## Cytochrome c oxidase subunit 5B, mitochondrial (COX5B) in Homo sapiens (entries 1 to 290 of 1163)

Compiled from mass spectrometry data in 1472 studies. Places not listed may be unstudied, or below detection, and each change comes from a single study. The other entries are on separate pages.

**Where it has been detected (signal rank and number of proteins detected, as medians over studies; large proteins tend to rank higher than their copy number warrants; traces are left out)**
interventricular septum — no. 36 of 5400 (1 study)
Merkel cell carcinoma xenograft tumor (Homo sapiens with Mus musculus) — no. 72 of 11000 (1 study)
jejunal enterocytes — no. 56 of 6200 (1 study)
OV231 cells — no. 66 of 7200 (1 study)
myocardium — no. 43 of 2800 (1 study)
sensorimotor cortex — no. 46 of 3200 (1 study)
motor cortex — no. 47 of 3000 (1 study)
colon goblet cells — no. 81 of 6800 (1 study)
kidney tubules — no. 70 of 5000 (1 study)
middle temporal gyrus — no. 59 of 3200 (1 study)
jejunal mucosa — no. 99 of 6400 (1 study)
right atrial appendage — no. 100 of 3900 (1 study)
left atrium — no. 120 of 5300 (1 study)
mobilized peripheral blood CD34+ cells — no. 160 of 8300 (1 study)
leukemic stem/progenitor cells — no. 160 of 7800 (1 study)
transplanted colon organoids — no. 130 of 4700 (1 study)
cardiac organoids — no. 140 of 5200 (2 studies, 110 to 170)
heart left ventricle — no. 120 of 3100 (5 studies, 53 to 150)
AML cells — no. 170 of 6000 (3 studies, 110 to 1100)
left ventricle — no. 160 of 5000 (5 studies, 53 to 480)
heart — no. 110 of 2400 (6 studies, 19 to 240)
iPSC-derived dopaminergic neurons — no. 210 of 8800 (1 study)
occipital cortex — no. 140 of 3800 (1 study)
occipital artery — no. 160 of 4200 (1 study)
OVCAR-3 cells — no. 220 of 7300 (3 studies, 130 to 310)
H460 cells — no. 180 of 4800 (2 studies, 160 to 200)
BeWo b30 cells — no. 170 of 4000 (1 study)
VL-17A cells — no. 210 of 6100 (1 study)
substantia nigra — no. 150 of 3200 (4 studies, 52 to 320)
inner foreskin — no. 66 of 580 (1 study)
pancreatic ductal adenocarcinoma xenograft (Homo sapiens with Mus musculus) — no. 150 of 2800 (1 study)
lung adenocarcinoma cells — no. 250 of 7100 (2 studies, 150 to 340)
HepaRG cells — no. 140 of 2200 (3 studies, 96 to 250)
head and neck squamous cell carcinoma tumor — no. 290 of 9200 (1 study)
pheochromocytoma cells — no. 180 of 3600 (1 study)
NCI-H23 cells — no. 240 of 6100 (2 studies, 160 to 310)
PEO1 cells — no. 250 of 6300 (1 study)
EA.hy926 cells — no. 290 of 7900 (2 studies, 170 to 410)
soleus muscle — no. 230 of 4700 (2 studies, 160 to 290)
HEL cells — no. 250 of 5500 (1 study)
parietal cortex — no. 200 of 3700 (1 study)
MOLM-13 cells — no. 260 of 5800 (3 studies, 220 to 580)
bile duct — no. 230 of 4600 (1 study)
skin tumor — no. 200 of 3500 (2 studies, 180 to 220)
cerebellar cortex — no. 130 of 1500 (1 study)
skeletal muscle fibers — no. 160 of 2200 (7 studies, 28 to 330)
right atrium — no. 250 of 5200 (2 studies, 110 to 400)
cardiac microtissue — no. 200 of 3300 (1 study)
cerebellum — no. 220 of 3700 (5 studies, 120 to 810)
proximal colon — no. 140 of 1600 (1 study)
RPMI-8226 cells — no. 250 of 4900 (3 studies, 230 to 1100)
OMM2.5 cells — no. 210 of 3400 (1 study)
rectal cancer — no. 230 of 4000 (1 study)
mature monocyte-derived dendritic cells — no. 220 of 3800 (1 study)
terminal ileum — no. 140 of 1500 (1 study)
monocyte-derived mature dendritic cells (Homo sapiens with Human alphaherpesvirus 1) — no. 230 of 3900 (1 study)
colorectal adenoma — no. 260 of 5200 (2 studies, 260 to 270)
KCNR cells — no. 340 of 8700 (1 study)
teratoma — no. 220 of 3400 (1 study)
monocyte-derived mature dendritic cells (Homo sapiens with Human alphaherpesvirus 2) — no. 230 of 3900 (1 study)
colon — no. 240 of 4300 (9 studies, middle half 140 to 540)
monocyte-derived mature dendritic cells — no. 230 of 3900 (1 study)
right ventricle myocardium — no. 190 of 2600 (1 study)
small intestine epithelium — no. 110 of 890 (1 study)
epidermis of skin equivalent — no. 230 of 3700 (1 study)
HD-MB03 cells — no. 250 of 4300 (2 studies, 140 to 360)
mature monocyte-derived dendritic cells (Homo sapiens with human herpesvirus 1) — no. 240 of 3800 (1 study)
mature monocyte-derived dendritic cells (Homo sapiens with human herpesvirus 2) — no. 240 of 3800 (1 study)
OV81.2 cells — no. 330 of 7200 (1 study)
frontal cortex — no. 230 of 3500 (6 studies, 100 to 1400)
jejunal enteroids — no. 320 of 6700 (1 study)
amniotic fluid cells — no. 200 of 2700 (1 study)
temporal lobe — no. 240 of 3800 (1 study)
DKFZ-BT66 cells — no. 300 of 5700 (1 study)
QBI-293 cells — no. 340 of 7000 (1 study)
brainstem organoids — no. 220 of 3000 (1 study)
EBC-1 cells — no. 290 of 5000 (2 studies, 170 to 410)
H441 cells — no. 360 of 7600 (3 studies, 320 to 860)
outer foreskin — no. 100 of 600 (1 study)
prostate cancer cells — no. 280 of 4500 (4 studies, 47 to 600)
melanoma tumor — no. 220 of 2700 (1 study)
MAST109 cells — no. 400 of 8700 (1 study)
sperm — no. 240 of 3300 (8 studies, middle half 120 to 320)
amygdala — no. 180 of 1700 (1 study)
gastric cancer cell lines — no. 370 of 7500 (1 study)
pancreatic neuroendocrine neoplasm — no. 360 of 7000 (1 study)
retina — no. 280 of 4100 (2 studies, 250 to 310)
left ventricle myocardium — no. 220 of 2700 (3 studies, 55 to 500)
hippocampus — no. 280 of 4100 (4 studies, 93 to 480)
temporal artery — no. 280 of 4200 (1 study)
prefrontal cortex — no. 310 of 5000 (2 studies)
kidney endothelial cells — no. 400 of 8500 (1 study)
distal colon — no. 170 of 1600 (1 study)
adrenal gland — no. 350 of 6300 (3 studies, 230 to 910)
ileum — no. 260 of 3500 (1 study)
CuFi-5 cells — no. 270 of 3700 (1 study)
MV4-11 cells — no. 350 of 6300 (6 studies, 140 to 640)
gingival fibroblasts (Homo sapiens with Human alphaherpesvirus 1) — no. 320 of 5200 (1 study)
lung endothelial cells — no. 420 of 8500 (1 study)
NT2 cells — no. 360 of 6100 (2 studies, 300 to 410)
JHOC-5 cells — no. 380 of 6900 (2 studies, 310 to 450)
Mast97 cells — no. 430 of 8700 (1 study)
H1944 cells — no. 240 of 2700 (1 study)
OVSAHO cells — no. 330 of 5000 (1 study)
brain endothelial cells — no. 430 of 8500 (1 study)
duodenum — no. 170 of 1300 (2 studies, 140 to 210)
NBL-S cells — no. 300 of 3900 (1 study)
entorhinal cortex — no. 330 of 4800 (1 study)
skeletal muscle — no. 220 of 2100 (17 studies, middle half 120 to 330)
left atrial appendage — no. 220 of 2200 (1 study)
type 1 skeletal muscle fibers — no. 210 of 1900 (1 study)
kidney — no. 250 of 2700 (8 studies, middle half 180 to 540)
cerebral cortex — no. 330 of 4600 (6 studies, 150 to 1300)
nasal epithelium ALI culture (Homo sapiens with Severe acute respiratory syndrome coronavirus 2) — no. 320 of 4300 (1 study)
iPSC-derived skeletal muscle cells — no. 170 of 1200 (1 study)
U251 cells — no. 360 of 5400 (3 studies, 350 to 1100)
liver endothelial cells — no. 450 of 8400 (1 study)
SW1990 cells — no. 410 of 7000 (1 study)
cardiac endothelial cells — no. 450 of 8400 (1 study)
muscle-tendon tissue — no. 270 of 3000 (1 study)
primary hepatocytes — no. 350 of 4900 (3 studies, 240 to 690)
SW1463 cells — no. 470 of 8600 (1 study)
Huh7 cells — no. 430 of 7200 (11 studies, middle half 260 to 690)
143B cells — no. 340 of 4500 (1 study)
HEK293 Flp-In cells — no. 470 of 8400 (1 study)
nasal epithelium ALI culture — no. 340 of 4300 (1 study)
hCMEC/D3 cells — no. 380 of 5500 (2 studies, 370 to 400)
CA1 region of hippocampus — no. 380 of 5300 (1 study)
anterior lens capsule — no. 380 of 5500 (1 study)
CD4+CCR6+ T cells — no. 370 of 5000 (1 study)
proximal tubular epithelial cells — no. 420 of 6400 (1 study)
SK-MEL-2 cells — no. 430 of 6600 (1 study)
bone marrow — no. 330 of 3800 (2 studies, 190 to 480)
SK-N-BE(2) cells — no. 440 of 6600 (2 studies, 190 to 690)
H1975 cells — no. 300 of 3000 (1 study)
aortic smooth muscle cells — no. 400 of 5300 (1 study)
iPSC-derived midbrain dopaminergic neurons — no. 460 of 6800 (2 studies, 260 to 650)
KURAMOCHI cells — no. 390 of 5100 (1 study)
valve interstitial cells — no. 480 of 7600 (1 study)
monocyte-derived dendritic cells — no. 260 of 2100 (1 study)
bone marrow leukemic blasts — no. 260 of 2200 (1 study)
HEK293A cells — no. 370 of 4400 (1 study)
neural progenitor cells — no. 450 of 6500 (4 studies, 380 to 620)
skull — no. 400 of 5100 (1 study)
IGROV1 cells — no. 400 of 5200 (1 study)
differentiated neural progenitor cells — no. 440 of 5900 (1 study)
endothelial colony forming cells — no. 520 of 8300 (1 study)
hepatocytes — no. 340 of 3500 (7 studies, 220 to 1500)
glioblastoma tumor — no. 320 of 3100 (1 study)
esophagus — no. 390 of 4600 (4 studies, 150 to 680)
cholangiocytes — no. 500 of 7500 (1 study)
exocrine pancreas — no. 440 of 5800 (2 studies, 300 to 590)
T47D cells — no. 360 of 3800 (7 studies, 240 to 1200)
Huh7 cells (Homo sapiens with SARS coronavirus) — no. 470 of 6500 (1 study)
SK-N-BE(2)-C cells — no. 410 of 4700 (1 study)
QH cells — no. 350 of 3500 (1 study)
intestinal organoid monolayers (Homo sapiens with microbial community) — no. 480 of 6300 (1 study)
bone marrow plasma cells — no. 420 of 4900 (2 studies, 120 to 720)
esophageal epithelium — no. 300 of 2500 (1 study)
tumor — no. 480 of 6200 (1 study)
Flp-In 293 cells — no. 530 of 7700 (1 study)
MEL202 R625G-DEG cells — no. 550 of 7900 (1 study)
CD8+ CAR-T cells — no. 490 of 6400 (1 study)
skin organoid epidermis — no. 520 of 7100 (1 study)
BT12 cells — no. 300 of 2400 (1 study)
perirhinal cortex — no. 440 of 4900 (1 study)
WM239A cells — no. 530 of 7200 (1 study)
MKN45 cells — no. 310 of 2400 (1 study)
liver metastasis — no. 520 of 7000 (1 study)
ReN-derived astrocytes — no. 300 of 2300 (1 study)
blood outgrowth endothelial cells — no. 570 of 8300 (1 study)
OCI cells — no. 340 of 2900 (1 study)
AC16 cells (Homo sapiens with Severe acute respiratory syndrome coronavirus 2) — no. 420 of 4400 (1 study)
OMM2.3 cells — no. 370 of 3300 (1 study)
synovial fibroblasts — no. 410 of 4100 (2 studies, 240 to 570)
olfactory neuroepithelial cells — no. 350 of 2900 (1 study)
vertebra — no. 490 of 5700 (1 study)
A2780 cells — no. 510 of 6100 (4 studies, 300 to 880)
granulosa cells — no. 410 of 4000 (4 studies, 270 to 1800)
NUGC-4 cells — no. 310 of 2300 (1 study)
HT-29 cells — no. 550 of 7100 (6 studies, 210 to 3800)
A549 cells (Homo sapiens with Influenza A virus) — no. 550 of 7100 (4 studies, 260 to 2600)
SD-1 cells — no. 500 of 5700 (1 study)
HepG2 cells — no. 510 of 5800 (21 studies, middle half 280 to 800)
placental villi — no. 380 of 3200 (1 study)
hippocampal graft (Homo sapiens with Mus musculus) — no. 580 of 7600 (1 study)
pancreatic islets — no. 460 of 4700 (3 studies, 240 to 710)
HFFF2 cells (Homo sapiens with Human betaherpesvirus 5) — no. 560 of 6800 (1 study)
iPSC-derived cardiomyocytes — no. 380 of 3300 (7 studies, 39 to 1400)
iPSC-derived astrocytes (Homo sapiens with JC polyomavirus) — no. 590 of 7600 (1 study)
OCI-AML2 cells — no. 490 of 5200 (2 studies, 300 to 680)
U-87 MG cells — no. 490 of 5200 (4 studies, 200 to 900)
temporal cortex — no. 470 of 4800 (2 studies, 420 to 530)
induced neurons — no. 520 of 5900 (5 studies, 350 to 710)
medulloblastoma — no. 600 of 7700 (2 studies, 550 to 650)
ascending colon — no. 330 of 2300 (1 study)
AGS cells — no. 500 of 5300 (3 studies, 240 to 590)
brown adipocytes — no. 380 of 3100 (1 study)
MEG-01 cells — no. 590 of 7300 (2 studies, 420 to 770)
pluripotent stem cells — no. 520 of 5600 (1 study)
germinal vesicle oocytes — no. 540 of 6000 (1 study)
Flp-In T-REx 293 cells — no. 640 of 8300 (1 study)
ovarian tumor — no. 600 of 7300 (3 studies, 210 to 1200)
neurons — no. 530 of 5800 (1 study)
adipose tissue mast cells — no. 380 of 3000 (1 study)
placental villi (Homo sapiens with Zika virus) — no. 400 of 3200 (1 study)
aortic valve — no. 440 of 3800 (1 study)
Huh7 xenograft tumor (Homo sapiens with Mus musculus) — no. 470 of 4400 (1 study)
keratinocytes — no. 460 of 4200 (5 studies, 340 to 2100)
peripheral blood leukocytes — no. 450 of 4100 (1 study)
NLF cells — no. 420 of 3600 (1 study)
low-grade serous ovarian carcinoma cell lines — no. 530 of 5500 (1 study)
stem cell-derived islets — no. 490 of 4700 (1 study)
kidney tubulointerstitium — no. 590 of 6800 (1 study)
hESC-derived organoids — no. 610 of 7200 (1 study)
DKFZ-BT40 cells — no. 540 of 5600 (1 study)
SEM cells — no. 650 of 8100 (1 study)
gingival epithelial cells — no. 240 of 1100 (1 study)
testicular peritubular cells — no. 370 of 2600 (2 studies, 350 to 380)
ES-2 cells — no. 510 of 4800 (1 study)
thyroid gland — no. 460 of 4000 (3 studies, 84 to 630)
B-ALL cells — no. 310 of 1800 (1 study)
white matter — no. 370 of 2600 (5 studies, 330 to 630)
double-positive cells — no. 560 of 5800 (1 study)
jejunum — no. 95 of 160 (1 study)
colon submucosa/wall — no. 410 of 3000 (1 study)
medulloblastoma tumor — no. 680 of 8300 (1 study)
hepatocyte spheroids — no. 420 of 3200 (3 studies, 220 to 550)
RH36 cells — no. 490 of 4300 (1 study)
kidney cortex — no. 510 of 4600 (2 studies, 320 to 710)
MCF10A cells — no. 440 of 3400 (11 studies, middle half 330 to 640)
CD4+ T cells — no. 390 of 2700 (5 studies, 120 to 1000)
AMO-1 cells — no. 470 of 3900 (2 studies, 450 to 500)
iPSC-derived cardiomyocyte differentiation culture — no. 500 of 4400 (1 study)
H1299 cells — no. 650 of 7300 (3 studies, 400 to 840)
HUVEC — no. 560 of 5400 (6 studies, 88 to 1100)
colon mucosa — no. 470 of 3700 (4 studies, 300 to 590)
HEK293 cells — no. 580 of 5700 (50 studies, middle half 380 to 1600)
umbilical cord blood — no. 360 of 2200 (1 study)
differentiated SH-SY5Y cells — no. 280 of 1300 (1 study)
HCC1937 cells — no. 500 of 4100 (1 study)
OPM-2 cells — no. 700 of 8100 (1 study)
buccal epithelial cells — no. 160 of 440 (1 study)
SIG-M5 cells — no. 600 of 5800 (1 study)
intestine — no. 380 of 2400 (2 studies, 120 to 650)
SeAx cells — no. 460 of 3500 (1 study)
skin mast cells — no. 430 of 2900 (1 study)
EOL-1 cells — no. 610 of 5900 (1 study)
type 2 skeletal muscle fibers — no. 350 of 1900 (1 study)
brain microvascular endothelial cells — no. 560 of 4900 (5 studies, 460 to 640)
brain — no. 550 of 4700 (5 studies, 220 to 750)
HEL92.1.7 cells — no. 620 of 5800 (1 study)
THP-1 cells (Homo sapiens with Mycobacterium marinum) — no. 450 of 3100 (1 study)
memory T cells — no. 600 of 5500 (1 study)
pericytes (Homo sapiens with Severe acute respiratory syndrome coronavirus 2) — no. 660 of 6500 (1 study)
NIH:OVCAR-3 cells — no. 570 of 4900 (1 study)
telencephalic organoids — no. 630 of 5900 (1 study)
A431 cells — no. 640 of 6200 (4 studies, 300 to 1400)
22Rv1 cells — no. 580 of 5100 (9 studies, middle half 420 to 750)
LP-1 cells — no. 740 of 8100 (1 study)
HFF-1 cells (Homo sapiens with Human betaherpesvirus 5) — no. 590 of 5100 (1 study)
lung airway cells — no. 320 of 1500 (1 study)
CaOV3 cells — no. 590 of 5000 (1 study)
coronary artery endothelial cells — no. 570 of 4700 (3 studies, 230 to 1100)
LPS141 cells — no. 680 of 6600 (1 study)
2-cell embryo — no. 650 of 6100 (1 study)
KYSE-270 cells — no. 760 of 8300 (1 study)
semen — no. 360 of 1800 (1 study)
HL-60 cells — no. 570 of 4600 (6 studies, 200 to 2200)
Huh7 cells (Homo sapiens with Severe acute respiratory syndrome coronavirus 2) — no. 660 of 5900 (2 studies, 520 to 790)
CD3+ T cells — no. 480 of 3100 (1 study)
SH-SY5Y cells — no. 730 of 7100 (15 studies, middle half 350 to 1200)
THP-1 macrophages — no. 630 of 5200 (8 studies, middle half 550 to 790)
CD34+ hematopoietic stem/progenitor cells — no. 720 of 7000 (1 study)
embryonic stem cells — no. 730 of 7100 (6 studies, 170 to 3100)
BE(2)-C cells — no. 640 of 5400 (2 studies, 500 to 780)
regulatory T cells — no. 490 of 3100 (1 study)
RMG-1 cells — no. 440 of 2500 (1 study)
induced hepatocytes — no. 680 of 5900 (1 study)
HGEK-16 gingival keratinocytes — no. 490 of 3100 (1 study)
spinal cord — no. 250 of 820 (1 study)
RD cells — no. 780 of 7700 (2 studies, 560 to 990)
U1 cells (Homo sapiens with Human immunodeficiency virus 1) — no. 710 of 6400 (1 study)
cultured adipocytes — no. 690 of 6000 (1 study)
OCI-AML5 cells — no. 680 of 5900 (1 study)
monocytes — no. 480 of 2900 (4 studies, 280 to 1000)
A549 cells (Homo sapiens with Simian adenovirus Y25 with Severe acute respiratory syndrome coronavirus 2) — no. 710 of 6400 (1 study)
MFM223 and MDA-MB-231 cells — no. 740 of 6900 (1 study)
kidney stone — no. 180 of 400 (1 study)
cancer cell lines — no. 740 of 6900 (2 studies, 700 to 780)